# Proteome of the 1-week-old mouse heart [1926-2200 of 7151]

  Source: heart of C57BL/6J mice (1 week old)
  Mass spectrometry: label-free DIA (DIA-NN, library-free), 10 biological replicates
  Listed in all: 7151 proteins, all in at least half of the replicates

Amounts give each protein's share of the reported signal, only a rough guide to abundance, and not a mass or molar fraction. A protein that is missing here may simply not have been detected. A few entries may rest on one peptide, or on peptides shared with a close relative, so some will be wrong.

| Rank | Gene | Description | Share (ppm) | Seen in |
| --- | --- | --- | --- | --- |
| 1926 | Pabpn1 | Polyadenylate-binding protein 2 | 36 | 10/10 |
| 1927 | Atxn2l | Ataxin-2-like protein | 36 | 10/10 |
| 1928 | Mansc4 | MANSC domain-containing protein 4 | 36 | 10/10 |
| 1929 | Eml1 | Echinoderm microtubule-associated protein-like 1 | 36 | 10/10 |
| 1930 | Tiprl | TIP41-like protein | 36 | 10/10 |
| 1931 | Ykt6 | Synaptobrevin homolog YKT6 | 36 | 10/10 |
| 1932 | Bnip1 | Vesicle transport protein SEC20 | 36 | 10/10 |
| 1933 | Pdk3 | [Pyruvate dehydrogenase (acetyl-transferring)] kinase isozyme 3, mitochondrial | 36 | 10/10 |
| 1934 | Cxadr | Coxsackievirus and adenovirus receptor homolog | 36 | 10/10 |
| 1935 | Mrps17 | Small ribosomal subunit protein uS17m | 36 | 10/10 |
| 1936 | Pfdn6 | Prefoldin subunit 6 | 36 | 10/10 |
| 1937 | Ppp2r5a | Serine/threonine-protein phosphatase 2A 56 kDa regulatory subunit alpha isoform | 36 | 10/10 |
| 1938 | Sec11a | Signal peptidase complex catalytic subunit SEC11A | 36 | 10/10 |
| 1939 | Fxn | Frataxin, mitochondrial | 36 | 10/10 |
| 1940 | Ddah1 | N(G),N(G)-dimethylarginine dimethylaminohydrolase 1 | 36 | 10/10 |
| 1941 | Rap1a | Ras-related protein Rap-1A | 36 | 10/10 |
| 1942 | Dnajc19 | Mitochondrial import inner membrane translocase subunit TIM14 | 36 | 10/10 |
| 1943 | Fbln1 | Fibulin-1 | 36 | 10/10 |
| 1944 | Grsf1 | G-rich sequence factor 1 | 36 | 10/10 |
| 1945 | Rab37 | Ras-related protein Rab-37 | 36 | 10/10 |
| 1946 | Usp28 | Ubiquitin carboxyl-terminal hydrolase 28 | 36 | 10/10 |
| 1947 | Aldh1a2 | Retinal dehydrogenase 2 | 36 | 10/10 |
| 1948 | Tnfaip8l1 | Tumor necrosis factor alpha-induced protein 8-like protein 1 | 36 | 10/10 |
| 1949 | Rufy1 | RUN and FYVE domain-containing protein 1 | 36 | 10/10 |
| 1950 | Stat5b | Signal transducer and activator of transcription 5B | 36 | 10/10 |
| 1951 | Tcea1 | Transcription elongation factor A protein 1 | 36 | 10/10 |
| 1952 | Chmp2a | Charged multivesicular body protein 2a | 36 | 10/10 |
| 1953 | Emc2 | ER membrane protein complex subunit 2 | 36 | 10/10 |
| 1954 | Spcs3 | Signal peptidase complex subunit 3 | 36 | 10/10 |
| 1955 | Abcf2 | ATP-binding cassette sub-family F member 2 | 36 | 10/10 |
| 1956 | Coro6 | Coronin-6 | 36 | 10/10 |
| 1957 | Rhog | Rho-related GTP-binding protein RhoG | 36 | 10/10 |
| 1958 | Tsg101 | Tumor susceptibility gene 101 protein | 36 | 10/10 |
| 1959 | Lxn | Latexin | 36 | 10/10 |
| 1960 | Hspbp1 | Hsp70-binding protein 1 | 36 | 10/10 |
| 1961 | Sec24c | Sec24-related gene family, member C (S. cerevisiae) | 36 | 10/10 |
| 1962 | Memo1 | Protein MEMO1 | 36 | 10/10 |
| 1963 | Zcchc8 | Zinc finger CCHC domain-containing protein 8 | 36 | 10/10 |
| 1964 | Srprb | Signal recognition particle receptor subunit beta | 36 | 10/10 |
| 1965 | Plxnb2 | Plexin-B2 | 36 | 10/10 |
| 1966 | Mrps18b | Small ribosomal subunit protein mS40 | 35 | 10/10 |
| 1967 | Ruvbl1 | RuvB-like 1 | 35 | 10/10 |
| 1968 | Rbms1 | RNA-binding motif, single-stranded-interacting protein 1 | 35 | 10/10 |
| 1969 | Trip6 | Thyroid receptor-interacting protein 6 | 35 | 10/10 |
| 1970 | Ostc | Oligosaccharyltransferase complex subunit OSTC | 35 | 10/10 |
| 1971 | Sord | Sorbitol dehydrogenase | 35 | 10/10 |
| 1972 | Ccdc71 | Coiled-coil domain-containing protein 71 | 35 | 7/10 |
| 1973 | Mtx1 | Metaxin-1 | 35 | 10/10 |
| 1974 | Uchl5 | Ubiquitin carboxyl-terminal hydrolase isozyme L5 | 35 | 10/10 |
| 1975 | Carhsp1 | Calcium-regulated heat stable protein 1 | 35 | 10/10 |
| 1976 | Mrpl40 | Large ribosomal subunit protein mL40 | 35 | 10/10 |
| 1977 | Uqcc1 | Ubiquinol-cytochrome c reductase complex assembly factor 1 | 35 | 10/10 |
| 1978 | Maob | Amine oxidase [flavin-containing] B | 35 | 10/10 |
| 1979 | Ccdc159 | Coiled-coil domain-containing protein 159 | 35 | 8/10 |
| 1980 | Smtn | Smoothelin | 35 | 10/10 |
| 1981 | Serhl | Serine hydrolase-like protein | 35 | 10/10 |
| 1982 | Chchd6 | MICOS complex subunit Mic25 | 35 | 10/10 |
| 1983 | Mtpn | Myotrophin | 35 | 10/10 |
| 1984 | Blvra | Biliverdin reductase A | 35 | 10/10 |
| 1985 | Map4k4 | Mitogen-activated protein kinase kinase kinase kinase 4 | 35 | 10/10 |
| 1986 | Csnk1a1 | Casein kinase I isoform alpha | 35 | 10/10 |
| 1987 | Cyp3a13 | Cytochrome P450 3A13 | 35 | 7/10 |
| 1988 | Pycard | Apoptosis-associated speck-like protein containing a CARD | 35 | 10/10 |
| 1989 | Gm5591 | Predicted gene 5591 | 35 | 10/10 |
| 1990 | Kank2 | KN motif and ankyrin repeat domain-containing protein 2 | 35 | 10/10 |
| 1991 | Mrpl2 | Large ribosomal subunit protein uL2m | 35 | 10/10 |
| 1992 | Gtf3c1 | General transcription factor 3C polypeptide 1 | 35 | 10/10 |
| 1993 | Atpaf2 | ATP synthase mitochondrial F1 complex assembly factor 2 | 35 | 10/10 |
| 1994 | B2m | Beta-2-microglobulin | 35 | 10/10 |
| 1995 | Gbp5 | Guanylate-binding protein 5 | 35 | 7/10 |
| 1996 | Ppm1b | Protein phosphatase 1B | 35 | 10/10 |
| 1997 | H2bc26/H2bu2 | Histone H2B type 3-B | 35 | 10/10 |
| 1998 | Dysf | Dysferlin | 35 | 10/10 |
| 1999 | Vta1 | Vacuolar protein sorting-associated protein VTA1 homolog | 35 | 10/10 |
| 2000 | Dhodh | Dihydroorotate dehydrogenase (quinone), mitochondrial | 35 | 10/10 |
| 2001 | Mien1 | Migration and invasion enhancer 1 | 35 | 10/10 |
| 2002 | Niban1 | Protein Niban 1 | 35 | 10/10 |
| 2003 | Prrc1 | Protein PRRC1 | 35 | 10/10 |
| 2004 | Nup93 | Nuclear pore complex protein Nup93 | 35 | 10/10 |
| 2005 | Sh3glb1 | Endophilin-B1 | 35 | 10/10 |
| 2006 | Gadd45gip1 | Large ribosomal subunit protein mL64 | 34 | 10/10 |
| 2007 | Nop56 | Nucleolar protein 56 | 34 | 10/10 |
| 2008 | Synpo | Synaptopodin | 34 | 10/10 |
| 2009 | Umps | Uridine 5'-monophosphate synthase | 34 | 10/10 |
| 2010 | Rtn4ip1 | NAD(P)H oxidoreductase RTN4IP1, mitochondrial | 34 | 10/10 |
| 2011 | Timm23 | Mitochondrial import inner membrane translocase subunit Tim23 | 34 | 10/10 |
| 2012 | Nfib | Nuclear factor 1 B-type | 34 | 10/10 |
| 2013 | Rabggta | Geranylgeranyl transferase type-2 subunit alpha | 34 | 10/10 |
| 2014 | Ssrp1 | FACT complex subunit SSRP1 | 34 | 10/10 |
| 2015 | Ppp5c | Serine/threonine-protein phosphatase 5 | 34 | 10/10 |
| 2016 | Nhlrc2 | NHL repeat-containing protein 2 | 34 | 10/10 |
| 2017 | Ptbp3 | Polypyrimidine tract-binding protein 3 | 34 | 10/10 |
| 2018 | Pdcd6 | Programmed cell death protein 6 | 34 | 10/10 |
| 2019 | Cdc5l | Cell division cycle 5-like protein | 34 | 10/10 |
| 2020 | Iscu | Iron-sulfur cluster assembly enzyme ISCU | 34 | 10/10 |
| 2021 | Stt3b | Dolichyl-diphosphooligosaccharide--protein glycosyltransferase subunit STT3B | 34 | 10/10 |
| 2022 | Haus4 | HAUS augmin-like complex subunit 4 | 34 | 5/10 |
| 2023 | Smc1a | Structural maintenance of chromosomes protein 1A | 34 | 10/10 |
| 2024 | Mars1 | Methionine--tRNA ligase, cytoplasmic | 34 | 10/10 |
| 2025 | Smc3 | Structural maintenance of chromosomes protein 3 | 34 | 10/10 |
| 2026 | Ubl4a | Ubiquitin-like protein 4A | 34 | 10/10 |
| 2027 | Mapt | Microtubule-associated protein tau | 34 | 10/10 |
| 2028 | Snrnp40 | U5 small nuclear ribonucleoprotein 40 kDa protein | 34 | 10/10 |
| 2029 | Ndufaf3 | NADH dehydrogenase [ubiquinone] 1 alpha subcomplex assembly factor 3 | 34 | 10/10 |
| 2030 | Mrpl16 | Large ribosomal subunit protein uL16m | 34 | 10/10 |
| 2031 | Ddi2 | Protein DDI1 homolog 2 | 34 | 10/10 |
| 2032 | Lpcat3 | Lysophospholipid acyltransferase 5 | 34 | 10/10 |
| 2033 | Gng2 | Guanine nucleotide-binding protein G(I)/G(S)/G(O) subunit gamma-2 | 34 | 10/10 |
| 2034 | Tppp3 | Tubulin polymerization-promoting protein family member 3 | 34 | 10/10 |
| 2035 | Dusp3 | Dual specificity protein phosphatase 3 | 34 | 10/10 |
| 2036 | Ogn | Mimecan | 34 | 10/10 |
| 2037 | Gtse1 | G2 and S phase-expressed protein 1 | 34 | 10/10 |
| 2038 | Naxd | ATP-dependent (S)-NAD(P)H-hydrate dehydratase | 34 | 10/10 |
| 2039 | Dhfr | Dihydrofolate reductase | 34 | 10/10 |
| 2040 | Hm13 | Signal peptide peptidase | 34 | 10/10 |
| 2041 | Bicd2 | Protein bicaudal D homolog 2 | 34 | 10/10 |
| 2042 | Zdbf2 | DBF4-type zinc finger-containing protein 2 homolog | 34 | 10/10 |
| 2043 | Gpd2 | Glycerol-3-phosphate dehydrogenase, mitochondrial | 34 | 10/10 |
| 2044 | Cela3b | Chymotrypsin-like elastase family member 3B | 34 | 10/10 |
| 2045 | Tmem35a | Novel acetylcholine receptor chaperone | 34 | 10/10 |
| 2046 | Cisd2 | CDGSH iron-sulfur domain-containing protein 2 | 34 | 10/10 |
| 2047 | Tmem65 | Transmembrane protein 65 | 34 | 10/10 |
| 2048 | Spag9 | C-Jun-amino-terminal kinase-interacting protein 4 | 34 | 10/10 |
| 2049 | Dsc2 | Desmocollin-2 | 34 | 10/10 |
| 2050 | Nfix | Nuclear factor 1 X-type | 34 | 10/10 |
| 2051 | Pcyox1 | Prenylcysteine oxidase 1 | 34 | 10/10 |
| 2052 | Suox | Sulfite oxidase, mitochondrial | 34 | 10/10 |
| 2053 | Agrn | Agrin | 33 | 10/10 |
| 2054 | Stmn2 | Stathmin-2 | 33 | 6/10 |
| 2055 | Ap3b1 | AP-3 complex subunit beta-1 | 33 | 10/10 |
| 2056 | Itih2 | Inter-alpha-trypsin inhibitor heavy chain H2 | 33 | 10/10 |
| 2057 | Dync2i1 | Cytoplasmic dynein 2 intermediate chain 1 | 33 | 10/10 |
| 2058 | Sfxn3 | Sideroflexin-3 | 33 | 10/10 |
| 2059 | Aoc3 | Amine oxidase [copper-containing] 3 | 33 | 10/10 |
| 2060 | Ak4 | Adenylate kinase 4, mitochondrial | 33 | 10/10 |
| 2061 | Ahcyl1 | S-adenosylhomocysteine hydrolase-like protein 1 | 33 | 10/10 |
| 2062 | Fmod | Fibromodulin | 33 | 10/10 |
| 2063 | Dnajc10 | DnaJ homolog subfamily C member 10 | 33 | 10/10 |
| 2064 | Prps1 | Ribose-phosphate pyrophosphokinase 1 | 33 | 10/10 |
| 2065 | Cdh5 | Cadherin-5 | 33 | 10/10 |
| 2066 | Klc1 | Kinesin light chain 1 | 33 | 10/10 |
| 2067 | Fasn | Fatty acid synthase | 33 | 10/10 |
| 2068 | Angptl2 | Angiopoietin-related protein 2 | 33 | 10/10 |
| 2069 | Kpna3 | Importin subunit alpha-4 | 33 | 10/10 |
| 2070 | Ubtf | Nucleolar transcription factor 1 | 33 | 10/10 |
| 2071 | Smarce1 | SWI/SNF-related matrix-associated actin-dependent regulator of chromatin subfamily E member 1 | 33 | 10/10 |
| 2072 | Uggt1 | UDP-glucose:glycoprotein glucosyltransferase 1 | 33 | 10/10 |
| 2073 | Atl3 | Atlastin-3 | 33 | 10/10 |
| 2074 | Ccdc90b | Coiled-coil domain-containing protein 90B, mitochondrial | 33 | 10/10 |
| 2075 | Mta2 | Metastasis-associated protein MTA2 | 33 | 10/10 |
| 2076 | Maged2 | MAGE family member D2 | 33 | 10/10 |
| 2077 | Srp54 | Signal recognition particle subunit SRP54 | 33 | 10/10 |
| 2078 | Eps15l1 | Epidermal growth factor receptor substrate 15-like 1 | 33 | 10/10 |
| 2079 | Lbh | Protein LBH | 33 | 10/10 |
| 2080 | Ppfibp1 | Liprin-beta-1 | 33 | 10/10 |
| 2081 | Ndufaf1 | Complex I intermediate-associated protein 30, mitochondrial | 33 | 10/10 |
| 2082 | Skic8 | Superkiller complex protein 8 | 33 | 10/10 |
| 2083 | Shmt1 | Serine hydroxymethyltransferase, cytosolic | 33 | 10/10 |
| 2084 | Prrc2c | Protein PRRC2C | 33 | 10/10 |
| 2085 | Trmt112 | Multifunctional methyltransferase subunit TRM112-like protein | 33 | 10/10 |
| 2086 | Snx1 | Sorting nexin-1 | 33 | 10/10 |
| 2087 | Tom1l2 | TOM1-like protein 2 | 33 | 10/10 |
| 2088 | Stat3 | Signal transducer and activator of transcription 3 | 33 | 10/10 |
| 2089 | Hcfc1 | Host cell factor 1 | 33 | 10/10 |
| 2090 | P4ha1 | Prolyl 4-hydroxylase subunit alpha-1 | 33 | 10/10 |
| 2091 | Ecsit | Evolutionarily conserved signaling intermediate in Toll pathway, mitochondrial | 32 | 10/10 |
| 2092 | Ubr4 | E3 ubiquitin-protein ligase UBR4 | 32 | 10/10 |
| 2093 | Acad10 | Acyl-CoA dehydrogenase family member 10 | 32 | 10/10 |
| 2094 | Eng | Endoglin | 32 | 10/10 |
| 2095 | Eif5b | Eukaryotic translation initiation factor 5B | 32 | 10/10 |
| 2096 | Wdr77 | Methylosome protein WDR77 | 32 | 10/10 |
| 2097 | Vma21 | Vacuolar ATPase assembly integral membrane protein Vma21 | 32 | 10/10 |
| 2098 | Arpin | Arpin | 32 | 10/10 |
| 2099 | Nt5c | 5'(3')-deoxyribonucleotidase, cytosolic type | 32 | 10/10 |
| 2100 | Cab39 | Calcium-binding protein 39 | 32 | 10/10 |
| 2101 | Ccar2 | Cell cycle and apoptosis regulator protein 2 | 32 | 10/10 |
| 2102 | Usp9x | Ubiquitin carboxyl-terminal hydrolase 9X | 32 | 10/10 |
| 2103 | Myo5c | Myosin VC | 32 | 6/10 |
| 2104 | Kdm3b | Lysine-specific demethylase 3B | 32 | 10/10 |
| 2105 | Hnrnph3 | Heterogeneous nuclear ribonucleoprotein H3 | 32 | 10/10 |
| 2106 | Dcun1d1 | DCN1-like protein 1 | 32 | 10/10 |
| 2107 | Rbm12 | RNA-binding protein 12 | 32 | 10/10 |
| 2108 | Mrpl32 | Large ribosomal subunit protein bL32m | 32 | 10/10 |
| 2109 | Aimp2 | Aminoacyl tRNA synthase complex-interacting multifunctional protein 2 | 32 | 10/10 |
| 2110 | Pgm2 | Phosphopentomutase | 32 | 10/10 |
| 2111 | Dcps | m7GpppX diphosphatase | 32 | 10/10 |
| 2112 | Phf5a | PHD finger-like domain-containing protein 5A | 32 | 10/10 |
| 2113 | Sh3glb2 | Endophilin-B2 | 32 | 10/10 |
| 2114 | Esyt1 | Extended synaptotagmin-1 | 32 | 10/10 |
| 2115 | Ckap5 | Cytoskeleton-associated protein 5 | 32 | 10/10 |
| 2116 | Sntb1 | Beta-1-syntrophin | 32 | 10/10 |
| 2117 | Fbp2 | Fructose-1,6-bisphosphatase isozyme 2 | 32 | 10/10 |
| 2118 | Cpsf1 | Cleavage and polyadenylation specificity factor subunit 1 | 32 | 10/10 |
| 2119 | Pnpt1 | Polyribonucleotide nucleotidyltransferase 1, mitochondrial | 32 | 10/10 |
| 2120 | Nudt2 | Bis(5'-nucleosyl)-tetraphosphatase [asymmetrical] | 32 | 10/10 |
| 2121 | Tmco1 | Calcium load-activated calcium channel | 32 | 10/10 |
| 2122 | Cdc42bpb | Serine/threonine-protein kinase MRCK beta | 32 | 10/10 |
| 2123 | Twf1 | Twinfilin-1 | 32 | 10/10 |
| 2124 | Camk2a | Calcium/calmodulin-dependent protein kinase type II subunit alpha | 32 | 10/10 |
| 2125 | Cpq | Carboxypeptidase Q | 32 | 10/10 |
| 2126 | Cyct | Cytochrome c, testis-specific | 32 | 10/10 |
| 2127 | Mtatp6 | ATP synthase F(0) complex subunit a | 32 | 9/10 |
| 2128 | Nt5dc3 | 5'-nucleotidase domain-containing protein 3 | 32 | 10/10 |
| 2129 | Abcb7 | Iron-sulfur clusters transporter ABCB7, mitochondrial | 31 | 10/10 |
| 2130 | Tm9sf4 | Transmembrane 9 superfamily member 4 | 31 | 10/10 |
| 2131 | Lgmn | Legumain | 31 | 10/10 |
| 2132 | Tars3 | Threonine--tRNA ligase 2, cytoplasmic | 31 | 10/10 |
| 2133 | Ivns1abp | Influenza virus NS1A-binding protein homolog | 31 | 10/10 |
| 2134 | Sirt5 | NAD-dependent protein deacylase sirtuin-5, mitochondrial | 31 | 10/10 |
| 2135 | Ppp6r3 | Serine/threonine-protein phosphatase 6 regulatory subunit 3 | 31 | 10/10 |
| 2136 | Snx6 | Sorting nexin-6 | 31 | 10/10 |
| 2137 | Col6a6 | Collagen alpha-6(VI) chain | 31 | 10/10 |
| 2138 | Mrpl15 | Large ribosomal subunit protein uL15m | 31 | 10/10 |
| 2139 | Mrpl1 | Large ribosomal subunit protein uL1m | 31 | 10/10 |
| 2140 | Bak1 | Bcl-2 homologous antagonist/killer | 31 | 10/10 |
| 2141 | Usp15 | Ubiquitin carboxyl-terminal hydrolase 15 | 31 | 10/10 |
| 2142 | Ecpas | Proteasome adapter and scaffold protein ECM29 | 31 | 10/10 |
| 2143 | Rnf7 | RING-box protein 2 | 31 | 10/10 |
| 2144 | Mipep | Mitochondrial intermediate peptidase | 31 | 10/10 |
| 2145 | Bri3bp | BRI3-binding protein | 31 | 10/10 |
| 2146 | Psat1 | Phosphoserine aminotransferase | 31 | 10/10 |
| 2147 | Eif1ax | Eukaryotic translation initiation factor 1A, X-chromosomal | 31 | 10/10 |
| 2148 | Aldh3a2 | Aldehyde dehydrogenase family 3 member A2 | 31 | 10/10 |
| 2149 | Mrpl14 | Large ribosomal subunit protein uL14m | 31 | 10/10 |
| 2150 | Dnaja1 | DnaJ homolog subfamily A member 1 | 31 | 10/10 |
| 2151 | Gfm2 | Ribosome-releasing factor 2, mitochondrial | 31 | 10/10 |
| 2152 | Bicra | BRD4-interacting chromatin-remodeling complex-associated protein | 31 | 7/10 |
| 2153 | Plaat3 | Phospholipase A and acyltransferase 3 | 31 | 10/10 |
| 2154 | Arhgef26 | Rho guanine nucleotide exchange factor (GEF) 26 | 31 | 10/10 |
| 2155 | Nagk | N-acetyl-D-glucosamine kinase | 31 | 10/10 |
| 2156 | Comtd1 | Catechol O-methyltransferase domain-containing protein 1 | 31 | 10/10 |
| 2157 | Bola1 | BolA-like protein 1 | 31 | 10/10 |
| 2158 | Arl3 | ADP-ribosylation factor-like protein 3 | 31 | 10/10 |
| 2159 | Fen1 | Flap endonuclease 1 | 31 | 10/10 |
| 2160 | Mrpl55 | Large ribosomal subunit protein mL55 | 31 | 10/10 |
| 2161 | Rap1gds1 | Rap1 GTPase-GDP dissociation stimulator 1 | 31 | 10/10 |
| 2162 | Esam | Endothelial cell-selective adhesion molecule | 31 | 10/10 |
| 2163 | Atp2b1 | Plasma membrane calcium-transporting ATPase 1 | 31 | 10/10 |
| 2164 | Plod1 | Procollagen-lysine,2-oxoglutarate 5-dioxygenase 1 | 31 | 10/10 |
| 2165 | Tax1bp3 | Tax1-binding protein 3 | 31 | 10/10 |
| 2166 | Tcerg1 | Transcription elongation regulator 1 | 31 | 10/10 |
| 2167 | Hspb3 | Heat shock protein beta-3 | 31 | 10/10 |
| 2168 | Ubqln2 | Ubiquilin-2 | 31 | 10/10 |
| 2169 | Mrpl34 | Large ribosomal subunit protein bL34m | 31 | 10/10 |
| 2170 | Usp4 | Ubiquitin carboxyl-terminal hydrolase 4 | 31 | 10/10 |
| 2171 | Coa6 | Cytochrome c oxidase assembly factor 6 homolog | 31 | 10/10 |
| 2172 | Ptprs | Receptor-type tyrosine-protein phosphatase S | 31 | 10/10 |
| 2173 | Enah | Protein enabled homolog | 31 | 10/10 |
| 2174 | Cmbl | Carboxymethylenebutenolidase homolog | 31 | 10/10 |
| 2175 | Yars2 | Tyrosine--tRNA ligase, mitochondrial | 31 | 10/10 |
| 2176 | Mrpl10 | Large ribosomal subunit protein uL10m | 31 | 10/10 |
| 2177 | Mcm6 | DNA replication licensing factor MCM6 | 31 | 10/10 |
| 2178 | Kyat3 | Kynurenine--oxoglutarate transaminase 3 | 31 | 10/10 |
| 2179 | Sdr39u1 | Epimerase family protein SDR39U1 | 31 | 10/10 |
| 2180 | Dcaf8 | DDB1- and CUL4-associated factor 8 | 31 | 10/10 |
| 2181 | Mcm7 | DNA replication licensing factor MCM7 | 31 | 10/10 |
| 2182 | Cux1 | Homeobox protein cut-like 1 | 31 | 10/10 |
| 2183 | Tpr | Nucleoprotein TPR | 31 | 10/10 |
| 2184 | FAM120A | Constitutive coactivator of PPAR-gamma-like protein 1 | 31 | 10/10 |
| 2185 | Cul5 | Cullin-5 | 31 | 10/10 |
| 2186 | Pdcd10 | Programmed cell death protein 10 | 31 | 10/10 |
| 2187 | Nomo1 | BOS complex subunit NOMO1 | 30 | 10/10 |
| 2188 | Prkaa2 | 5'-AMP-activated protein kinase catalytic subunit alpha-2 | 30 | 10/10 |
| 2189 | Map1b | Microtubule-associated protein 1B | 30 | 10/10 |
| 2190 | Dynll1 | Dynein light chain 1, cytoplasmic | 30 | 10/10 |
| 2191 | Map2k2 | Dual specificity mitogen-activated protein kinase kinase 2 | 30 | 10/10 |
| 2192 | Fyttd1 | UAP56-interacting factor | 30 | 10/10 |
| 2193 | Arf6 | ADP-ribosylation factor 6 | 30 | 10/10 |
| 2194 | Txlna | Alpha-taxilin | 30 | 10/10 |
| 2195 | Igf2bp3 | Insulin-like growth factor 2 mRNA-binding protein 3 | 30 | 10/10 |
| 2196 | Nqo2 | Ribosyldihydronicotinamide dehydrogenase [quinone] | 30 | 10/10 |
| 2197 | Sf3a2 | Splicing factor 3A subunit 2 | 30 | 10/10 |
| 2198 | Dut | Deoxyuridine 5'-triphosphate nucleotidohydrolase | 30 | 10/10 |
| 2199 | Git1 | ARF GTPase-activating protein GIT1 | 30 | 10/10 |
| 2200 | Nudt19 | Acyl-coenzyme A diphosphatase NUDT19 | 30 | 10/10 |